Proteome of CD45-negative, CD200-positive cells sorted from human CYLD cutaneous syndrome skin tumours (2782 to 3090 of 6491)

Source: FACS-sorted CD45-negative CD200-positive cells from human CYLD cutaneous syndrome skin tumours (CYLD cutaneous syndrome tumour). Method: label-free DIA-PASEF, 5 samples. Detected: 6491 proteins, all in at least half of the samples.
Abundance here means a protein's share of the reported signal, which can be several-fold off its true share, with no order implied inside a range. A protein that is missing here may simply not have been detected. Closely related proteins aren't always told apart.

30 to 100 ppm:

| gene | accession | protein name |
| --- | --- | --- |
| ABRACL | Q9P1F3 | Costars family protein ABRACL |
| ACTR1B | P42025 | Beta-centractin |
| ADPGK | Q9BRR6 | ADP-dependent glucokinase |
| AGFG1 | P52594 | Arf-GAP domain and FG repeat-containing protein 1 |
| APTX | Q7Z2E3 | Aprataxin |
| ARFIP1 | P53367 | Arfaptin-1 |
| ARHGEF12 | Q9NZN5 | Rho guanine nucleotide exchange factor 12 |
| ARHGEF40 | Q8TER5 | Rho guanine nucleotide exchange factor 40 |
| ARMC1 | Q9NVT9 | Armadillo repeat-containing protein 1 |
| ASMTL | O95671 | Probable bifunctional dTTP/UTP pyrophosphatase/methyltransferase protein |
| ATL2 | Q8NHH9 | Atlastin-2 |
| ATM | Q13315 | Serine-protein kinase ATM |
| ATP2C1 | P98194 | Calcium-transporting ATPase type 2C member 1 |
| ATP6V1C1 | P21283 | V-type proton ATPase subunit C 1 |
| B3GAT3 | O94766 | Galactosylgalactosylxylosylprotein 3-beta-glucuronosyltransferase 3 |
| BABAM1 | Q9NWV8 | BRISC and BRCA1-A complex member 1 |
| BMI1 | P35226 | Polycomb complex protein BMI-1 |
| BMS1 | Q14692 | Ribosome biogenesis protein BMS1 homolog |
| BORCS8 | Q96FH0 | BLOC-1-related complex subunit 8 |
| BRMS1L | Q5PSV4 | Breast cancer metastasis-suppressor 1-like protein |
| CARS1 | P49589 | Cysteine--tRNA ligase, cytoplasmic |
| CASP7 | P55210 | Caspase-7 |
| CBFB | Q13951 | Core-binding factor subunit beta |
| CCDC134 | Q9H6E4 | Coiled-coil domain-containing protein 134 |
| CCDC6 | Q16204 | Coiled-coil domain-containing protein 6 |
| CCDC93 | Q567U6 | Coiled-coil domain-containing protein 93 |
| CCNK | O75909 | Cyclin-K |
| CD2AP | Q9Y5K6 | CD2-associated protein |
| CDC40 | O60508 | Pre-mRNA-processing factor 17 |
| CEBPZ | Q03701 | CCAAT/enhancer-binding protein zeta |
| CERS2 | Q96G23 | Ceramide synthase 2 |
| CERS6 | Q6ZMG9 | Ceramide synthase 6 |
| CFAP298 | P57076 | Cilia- and flagella-associated protein 298 |
| CGGBP1 | Q9UFW8 | CGG triplet repeat-binding protein 1 |
| CHD1L | Q86WJ1 | Chromodomain-helicase-DNA-binding protein 1-like |
| CHLSN | Q9BRJ6 | Protein cholesin |
| CHMP3 | Q9Y3E7 | Charged multivesicular body protein 3 |
| CNN1 | P51911 | Calponin-1 |
| COPS7B | Q9H9Q2 | COP9 signalosome complex subunit 7b |
| CPA3 | P15088 | Mast cell carboxypeptidase A |
| CPD | O75976 | Carboxypeptidase D |
| CPNE2 | Q96FN4 | Copine-2 |
| CPT1A | P50416 | Carnitine O-palmitoyltransferase 1, liver isoform |
| CSDE1 | O75534 | Cold shock domain-containing protein E1 |
| CTSL | P07711 | Procathepsin L |
| CUL7 | Q14999 | Cullin-7 |
| CXXC1 | Q9P0U4 | CXXC-type zinc finger protein 1 |
| CYP20A1 | Q6UW02 | Cytochrome P450 20A1 |
| DAXX | Q9UER7 | Death domain-associated protein 6 |
| DCAF13 | Q9NV06 | DDB1- and CUL4-associated factor 13 |
| DDX24 | Q9GZR7 | ATP-dependent RNA helicase DDX24 |
| DDX41 | Q9UJV9 | Probable ATP-dependent RNA helicase DDX41 |
| DECR2 | Q9NUI1 | Peroxisomal 2,4-dienoyl-CoA reductase [(3E)-enoyl-CoA-producing] |
| DENR | O43583 | Density-regulated protein |
| DERL2 | Q9GZP9 | Derlin-2 |
| DHX36 | Q9H2U1 | ATP-dependent DNA/RNA helicase DHX36 |
| DHX38 | Q92620 | Pre-mRNA-splicing factor ATP-dependent RNA helicase PRP16 |
| DIAPH1 | O60610 | Protein diaphanous homolog 1 |
| DNAJC3 | Q13217 | DnaJ homolog subfamily C member 3 |
| DNAJC7 | Q99615 | DnaJ homolog subfamily C member 7 |
| DOCK7 | Q96N67 | Dedicator of cytokinesis protein 7 |
| DRG1 | Q9Y295 | Developmentally-regulated GTP-binding protein 1 |
| DSG1 | Q02413 | Desmoglein-1 |
| DTD1 | Q8TEA8 | D-aminoacyl-tRNA deacylase 1 |
| DUSP23 | Q9BVJ7 | Dual specificity protein phosphatase 23 |
| DYNLL2 | Q96FJ2 | Dynein light chain 2, cytoplasmic |
| ECPAS | Q5VYK3 | Proteasome adapter and scaffold protein ECM29 |
| EDC3 | Q96F86 | Enhancer of mRNA-decapping protein 3 |
| EFL1 | Q7Z2Z2 | Elongation factor-like GTPase 1 |
| EFS | O43281 | Embryonal Fyn-associated substrate |
| EHD4 | Q9H223 | EH domain-containing protein 4 |
| EHMT1 | Q9H9B1 | Histone-lysine N-methyltransferase EHMT1 |
| ELMO2 | Q96JJ3 | Engulfment and cell motility protein 2 |
| EMC10 | Q5UCC4 | ER membrane protein complex subunit 10 |
| EML2 | O95834 | Echinoderm microtubule-associated protein-like 2 |
| ENGASE | Q8NFI3 | Cytosolic endo-beta-N-acetylglucosaminidase |
| EPB41 | P11171 | Protein 4.1 |
| EPB41L1 | Q9H4G0 | Band 4.1-like protein 1 |
| EPHX2 | P34913 | Bifunctional epoxide hydrolase 2 |
| ERMP1 | Q7Z2K6 | Endoplasmic reticulum metallopeptidase 1 |
| ETV3 | P41162 | ETS translocation variant 3 |
| EXOC3 | O60645 | Exocyst complex component 3 |
| FAM210B | Q96KR6 | Protein FAM210B, mitochondrial |
| FARS2 | O95363 | Phenylalanine--tRNA ligase, mitochondrial |
| FBLIM1 | Q8WUP2 | Filamin-binding LIM protein 1 |
| FERMT2 | Q96AC1 | Fermitin family homolog 2 |
| FMC1 | Q96HJ9 | Protein FMC1 homolog |
| FN1 | P02751 | Fibronectin |
| FRRS1 | Q6ZNA5 | Ferric-chelate reductase 1 |
| FUNDC2 | Q9BWH2 | FUN14 domain-containing protein 2 |
| FXR2 | P51116 | RNA-binding protein FXR2 |
| GAK | O14976 | Cyclin-G-associated kinase |
| GARS1 | P41250 | Glycine--tRNA ligase |
| GBF1 | Q92538 | Golgi-specific brefeldin A-resistance guanine nucleotide exchange factor 1 |
| GGCT | O75223 | Gamma-glutamylcyclotransferase |
| GHDC | Q8N2G8 | GH3 domain-containing protein |
| GIGYF2 | Q6Y7W6 | GRB10-interacting GYF protein 2 |
| GLIPR2 | Q9H4G4 | Golgi-associated plant pathogenesis-related protein 1 |
| GMPR | P36959 | GMP reductase 1 |
| GNAQ | P50148 | Guanine nucleotide-binding protein G(q) subunit alpha |
| GNG12 | Q9UBI6 | Guanine nucleotide-binding protein G(I)/G(S)/G(O) subunit gamma-12 |
| GOLGA2 | Q08379 | Golgin subfamily A member 2 |
| GOLM2 | Q6P4E1 | Protein GOLM2 |
| GOLT1B | Q9Y3E0 | Vesicle transport protein GOT1B |
| GRHL2 | Q6ISB3 | Grainyhead-like protein 2 homolog |
| GRPEL1 | Q9HAV7 | GrpE protein homolog 1, mitochondrial |
| GSPT1/GSPT2 | P15170 | Eukaryotic peptide chain release factor GTP-binding subunit ERF3A |
| GTF3C4 | Q9UKN8 | General transcription factor 3C polypeptide 4 |
| GTPBP1 | O00178 | GTP-binding protein 1 |
| GYS1 | P13807 | Glycogen [starch] synthase, muscle |
| HM13 | Q8TCT9 | Signal peptide peptidase |
| HMBS | P08397 | Porphobilinogen deaminase |
| HOXB13 | Q92826 | Homeobox protein Hox-B13 |
| HS1BP3 | Q53T59 | HCLS1-binding protein 3 |
| HSPA2 | P54652 | Heat shock-related 70 kDa protein 2 |
| HYI | Q5T013 | Putative hydroxypyruvate isomerase |
| IDE | P14735 | Insulin-degrading enzyme |
| INF2 | Q27J81 | Inverted formin-2 |
| INTS10 | Q9NVR2 | Integrator complex subunit 10 |
| INTS3 | Q68E01 | Integrator complex subunit 3 |
| INTS6 | Q9UL03 | Integrator complex subunit 6 |
| ISCA2 | Q86U28 | Iron-sulfur cluster assembly 2 homolog, mitochondrial |
| JAGN1 | Q8N5M9 | Protein jagunal homolog 1 |
| KAT7 | O95251 | Histone acetyltransferase KAT7 |
| KIAA2013 | Q8IYS2 | Uncharacterized protein KIAA2013 |
| KLHL36 | Q8N4N3 | Kelch-like protein 36 |
| KYNU | Q16719 | Kynureninase |
| LCLAT1 | Q6UWP7 | Lysocardiolipin acyltransferase 1 |
| LDAH | Q9H6V9 | Lipid droplet-associated hydrolase |
| LLGL1 | Q15334 | Lethal(2) giant larvae protein homolog 1 |
| LNPEP | Q9UIQ6 | Leucyl-cystinyl aminopeptidase |
| LSG1 | Q9H089 | Large subunit GTPase 1 homolog |
| LUC7L | Q9NQ29 | Putative RNA-binding protein Luc7-like 1 |
| LYAR | Q9NX58 | Cell growth-regulating nucleolar protein |
| LYZ | P61626 | Lysozyme C |
| MAIP1 | Q8WWC4 | m-AAA protease-interacting protein 1, mitochondrial |
| MAPKAPK2 | P49137 | MAP kinase-activated protein kinase 2 |
| MARK3/MARK2 | P27448 | MAP/microtubule affinity-regulating kinase 3 |
| MCM3AP | O60318 | Germinal-center associated nuclear protein |
| MCM6 | Q14566 | DNA replication licensing factor MCM6 |
| ME3 | Q16798 | NADP-dependent malic enzyme, mitochondrial |
| MED17 | Q9NVC6 | Mediator of RNA polymerase II transcription subunit 17 |
| MED20 | Q9H944 | Mediator of RNA polymerase II transcription subunit 20 |
| MEN1 | O00255 | Menin |
| MICALL1 | Q8N3F8 | MICAL-like protein 1 |
| MMGT1 | Q8N4V1 | ER membrane protein complex subunit 5 |
| MOV10 | Q9HCE1 | Helicase MOV-10 |
| MPI | P34949 | Mannose-6-phosphate isomerase |
| MRM3 | Q9HC36 | rRNA methyltransferase 3, mitochondrial |
| MRPL47 | Q9HD33 | Large ribosomal subunit protein uL29m |
| MRPL51 | Q4U2R6 | Large ribosomal subunit protein mL51 |
| MRPS25 | P82663 | Small ribosomal subunit protein mS25 |
| MRPS35 | P82673 | Small ribosomal subunit protein mS35 |
| MRPS9 | P82933 | Small ribosomal subunit protein uS9m |
| MSI2 | Q96DH6 | RNA-binding protein Musashi homolog 2 |
| MSRB2 | Q9Y3D2 | Methionine-R-sulfoxide reductase B2, mitochondrial |
| MTARC2 | Q969Z3 | Mitochondrial amidoxime reducing component 2 |
| MTFR1L | Q9H019 | Mitochondrial fission regulator 1-like |
| MTMR1 | Q13613 | Phosphatidylinositol-3-phosphate phosphatase MTMR1 |
| MTOR | P42345 | Serine/threonine-protein kinase mTOR |
| MTX3 | Q5HYI7 | Metaxin-3 |
| NAB2 | Q15742 | NGFI-A-binding protein 2 |
| NCALD | P61601 | Neurocalcin-delta |
| NCBP1 | Q09161 | Nuclear cap-binding protein subunit 1 |
| NCBP3 | Q53F19 | Nuclear cap-binding protein subunit 3 |
| NGFR | P08138 | Tumor necrosis factor receptor superfamily member 16 |
| NSDHL | Q15738 | Sterol-4-alpha-carboxylate 3-dehydrogenase, decarboxylating |
| NTMT1 | Q9BV86 | N-terminal Xaa-Pro-Lys N-methyltransferase 1 |
| ORMDL3 | Q8N138 | ORM1-like protein 3 |
| P3H1 | Q32P28 | Prolyl 3-hydroxylase 1 |
| PAPSS2 | O95340 | Bifunctional 3'-phosphoadenosine 5'-phosphosulfate synthase 2 |
| PARN | O95453 | Poly(A)-specific ribonuclease PARN |
| PARVA | Q9NVD7 | Alpha-parvin |
| PAXBP1 | Q9Y5B6 | PAX3- and PAX7-binding protein 1 |
| PDE6D | O43924 | Retinal rod rhodopsin-sensitive cGMP 3',5'-cyclic phosphodiesterase subunit delta |
| PDK2 | Q15119 | [Pyruvate dehydrogenase (acetyl-transferring)] kinase isozyme 2, mitochondrial |
| PGS1 | Q32NB8 | CDP-diacylglycerol--glycerol-3-phosphate 3-phosphatidyltransferase, mitochondrial |
| PHC3 | Q8NDX5 | Polyhomeotic-like protein 3 |
| PHF21A | Q96BD5 | PHD finger protein 21A |
| PHF3 | Q92576 | PHD finger protein 3 |
| PI4K2A | Q9BTU6 | Phosphatidylinositol 4-kinase type 2-alpha |
| PIGO | Q8TEQ8 | GPI ethanolamine phosphate transferase 3, catalytic subunit |
| PIK3C2B | O00750 | Phosphatidylinositol 4-phosphate 3-kinase C2 domain-containing subunit beta |
| PIP4P1 | Q86T03 | Type 1 phosphatidylinositol 4,5-bisphosphate 4-phosphatase |
| PISD | Q9UG56 | Phosphatidylserine decarboxylase proenzyme, mitochondrial |
| PLEKHA7 | Q6IQ23 | Pleckstrin homology domain-containing family A member 7 |
| POFUT2 | Q9Y2G5 | GDP-fucose protein O-fucosyltransferase 2 |
| POLD2 | P49005 | DNA polymerase delta subunit 2 |
| POLR3A | O14802 | DNA-directed RNA polymerase III subunit RPC1 |
| PPHLN1 | Q8NEY8 | Periphilin-1 |
| PPID | Q08752 | Peptidyl-prolyl cis-trans isomerase D |
| PPM1A | P35813 | Protein phosphatase 1A |
| PPM1F | P49593 | Protein phosphatase 1F |
| PPP1R21 | Q6ZMI0 | Protein phosphatase 1 regulatory subunit 21 |
| PPP1R9B | Q96SB3 | Neurabin-2 |
| PPP4R3A | Q6IN85 | Serine/threonine-protein phosphatase 4 regulatory subunit 3A |
| PRP4K | Q13523 | Serine/threonine-protein kinase PRP4 homolog |
| PRPF38A | Q8NAV1 | Pre-mRNA-splicing factor 38A |
| PRPF38B | Q5VTL8 | Pre-mRNA-splicing factor 38B |
| PTK2 | Q05397 | Focal adhesion kinase 1 |
| PUM3 | Q15397 | Pumilio homolog 3 |
| PWP1 | Q13610 | Periodic tryptophan protein 1 homolog |
| QRICH1 | Q2TAL8 | Transcriptional regulator QRICH1 |
| RAB12 | Q6IQ22 | Ras-related protein Rab-12 |
| RAB13 | P51153 | Ras-related protein Rab-13 |
| RAB24 | Q969Q5 | Ras-related protein Rab-24 |
| RAB27A | P51159 | Ras-related protein Rab-27A |
| RABL6 | Q3YEC7 | Rab-like protein 6 |
| RBM28 | Q9NW13 | RNA-binding protein 28 |
| RBMS1/RBMS2 | P29558 | RNA-binding motif, single-stranded-interacting protein 1 |
| RCC1L | Q96I51 | RCC1-like G exchanging factor-like protein |
| RCL1 | Q9Y2P8 | RNA 3'-terminal phosphate cyclase-like protein |
| RCOR1 | Q9UKL0 | REST corepressor 1 |
| RDX | P35241 | Radixin |
| RFC3 | P40938 | Replication factor C subunit 3 |
| RFLNA | Q6ZTI6 | Refilin-A |
| RIF1 | Q5UIP0 | Telomere-associated protein RIF1 |
| RNF214 | Q8ND24 | RING finger protein 214 |
| RNF40 | O75150 | E3 ubiquitin-protein ligase BRE1B |
| RPAP3 | Q9H6T3 | RNA polymerase II-associated protein 3 |
| RPP30 | P78346 | Ribonuclease P protein subunit p30 |
| RPS6KA1 | Q15418 | Ribosomal protein S6 kinase alpha-1 |
| RXRB | P28702 | Retinoic acid receptor RXR-beta |
| SAA1 | P0DJI8 | Serum amyloid A-1 protein |
| SAR1A | Q9NR31 | Small COPII coat GTPase SAR1A |
| SCAF1 | Q9H7N4 | Splicing factor, arginine/serine-rich 19 |
| SCAF8 | Q9UPN6 | SR-related and CTD-associated factor 8 |
| SCO2 | O43819 | Protein SCO2 homolog, mitochondrial |
| SEC62 | Q99442 | Translocation protein SEC62 |
| SENP3 | Q9H4L4 | Sentrin-specific protease 3 |
| SEPTIN5 | Q99719 | Septin-5 |
| SERPINF1 | P36955 | Pigment epithelium-derived factor |
| SETD1A | O15047 | Histone-lysine N-methyltransferase SETD1A |
| SF3B5 | Q9BWJ5 | Splicing factor 3B subunit 5 |
| SGF29 | Q96ES7 | SAGA-associated factor 29 |
| SH3GLB1 | Q9Y371 | Endophilin-B1 |
| SH3PXD2B | A1X283 | SH3 and PX domain-containing protein 2B |
| SIGMAR1 | Q99720 | Sigma non-opioid intracellular receptor 1 |
| SLC12A2 | P55011 | Solute carrier family 12 member 2 |
| SLC12A9 | Q9BXP2 | Solute carrier family 12 member 9 |
| SLC25A15 | Q9Y619 | Mitochondrial ornithine transporter 1 |
| SLC27A3 | Q5K4L6 | Long-chain fatty acid transport protein 3 |
| SLC38A2 | Q96QD8 | Sodium-coupled neutral amino acid symporter 2 |
| SMARCA1 | P28370 | SWI/SNF-related matrix-associated actin-dependent regulator of chromatin subfamily A member 1 |
| SMN1 | Q16637 | Survival motor neuron protein |
| SORBS1 | Q9BX66 | Sorbin and SH3 domain-containing protein 1 |
| SPAG9 | O60271 | C-Jun-amino-terminal kinase-interacting protein 4 |
| SPARC | P09486 | SPARC |
| SPG7 | Q9UQ90 | Mitochondrial inner membrane m-AAA protease component paraplegin |
| STK11IP | Q8N1F8 | Serine/threonine-protein kinase 11-interacting protein |
| STK38L | Q9Y2H1 | Serine/threonine-protein kinase 38-like |
| STX12 | Q86Y82 | Syntaxin-12 |
| STX4 | Q12846 | Syntaxin-4 |
| STXBP1 | P61764 | Syntaxin-binding protein 1 |
| SUGP2 | Q8IX01 | SURP and G-patch domain-containing protein 2 |
| SYVN1 | Q86TM6 | E3 ubiquitin-protein ligase synoviolin |
| TBC1D15 | Q8TC07 | TBC1 domain family member 15 |
| TBC1D17 | Q9HA65 | TBC1 domain family member 17 |
| TCEAL4 | Q96EI5 | Transcription elongation factor A protein-like 4 |
| TFAP2A | P05549 | Transcription factor AP-2-alpha |
| TFAP2C | Q92754 | Transcription factor AP-2 gamma |
| TFRC | P02786 | Transferrin receptor protein 1 |
| THBS1 | P07996 | Thrombospondin-1 |
| THOC5 | Q13769 | THO complex subunit 5 |
| TIMM23 | O14925 | Mitochondrial import inner membrane translocase subunit Tim23 |
| TLK2/TLK1 | Q86UE8 | Serine/threonine-protein kinase tousled-like 2 |
| TM9SF2 | Q99805 | Transmembrane 9 superfamily member 2 |
| TM9SF3 | Q9HD45 | Transmembrane 9 superfamily member 3 |
| TMA16 | Q96EY4 | Translation machinery-associated protein 16 |
| TMED2 | Q15363 | Transmembrane emp24 domain-containing protein 2 |
| TMEM160 | Q9NX00 | Transmembrane protein 160 |
| TMEM230 | Q96A57 | Transmembrane protein 230 |
| TMEM245 | Q9H330 | Transmembrane protein 245 |
| TMEM68 | Q96MH6 | DGAT1/2-independent enzyme synthesizing storage lipids |
| TMPO | P42166 | Lamina-associated polypeptide 2, isoform alpha |
| TMUB1 | Q9BVT8 | Transmembrane and ubiquitin-like domain-containing protein 1 |
| TOM1L2 | Q6ZVM7 | TOM1-like protein 2 |
| TOMM34 | Q15785 | Mitochondrial import receptor subunit TOM34 |
| TP53I11 | O14683 | Tumor protein p53-inducible protein 11 |
| TRAPPC6B | Q86SZ2 | Trafficking protein particle complex subunit 6B |
| TRIM4 | Q9C037 | E3 ubiquitin-protein ligase TRIM4 |
| TRMT112 | Q9UI30 | Multifunctional methyltransferase subunit TRM112-like protein |
| TRMT61B | Q9BVS5 | tRNA (adenine(58)-N(1))-methyltransferase, mitochondrial |
| TRNT1 | Q96Q11 | CCA tRNA nucleotidyltransferase 1, mitochondrial |
| TRUB1 | Q8WWH5 | Pseudouridylate synthase TRUB1 |
| TSFM | P43897 | Elongation factor Ts, mitochondrial |
| TWF2 | Q6IBS0 | Twinfilin-2 |
| UACA | Q9BZF9 | Uveal autoantigen with coiled-coil domains and ankyrin repeats |
| UBE2L3 | P68036 | Ubiquitin-conjugating enzyme E2 L3 |
| UBE2O | Q9C0C9 | (E3-independent) E2 ubiquitin-conjugating enzyme |
| UBE2V2 | Q15819 | Ubiquitin-conjugating enzyme E2 variant 2 |
| UBL4A | P11441 | Ubiquitin-like protein 4A |
| UBR5 | O95071 | E3 ubiquitin-protein ligase UBR5 |
| UPF2 | Q9HAU5 | Regulator of nonsense transcripts 2 |
| USP48 | Q86UV5 | Ubiquitin carboxyl-terminal hydrolase 48 |
| USP9X | Q93008 | Ubiquitin carboxyl-terminal hydrolase 9X |
| UTP18 | Q9Y5J1 | U3 small nucleolar RNA-associated protein 18 homolog |
| VBP1 | P61758 | Prefoldin subunit 3 |
| VIRMA | Q69YN4 | Protein virilizer homolog |
| VPS11 | Q9H270 | Vacuolar protein sorting-associated protein 11 homolog |
| VPS45 | Q9NRW7 | Vacuolar protein sorting-associated protein 45 |
| WDR3 | Q9UNX4 | WD repeat-containing protein 3 |
| WDR33 | Q9C0J8 | pre-mRNA 3' end processing protein WDR33 |
| YEATS2 | Q9ULM3 | YEATS domain-containing protein 2 |
| YTHDC2 | Q9H6S0 | 3'-5' RNA helicase YTHDC2 |
| ZBTB20 | Q9HC78 | Zinc finger and BTB domain-containing protein 20 |
| ZC3H18 | Q86VM9 | Zinc finger CCCH domain-containing protein 18 |
| ZCCHC8 | Q6NZY4 | Zinc finger CCHC domain-containing protein 8 |
| ZHX2 | Q9Y6X8 | Zinc fingers and homeoboxes protein 2 |